## APZ42_017188 – Sulfotransferase 1C2, Daphnia magna [A0A164ZQM4]

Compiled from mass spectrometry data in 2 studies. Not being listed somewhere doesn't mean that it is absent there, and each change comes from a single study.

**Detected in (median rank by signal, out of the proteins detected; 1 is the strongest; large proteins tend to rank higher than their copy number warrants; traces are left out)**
- whole body: #460 of 4400 (1 study)
- whole organism: #1100 of 2300 (1 study)
- gut: #2400 of 5000 (1 study)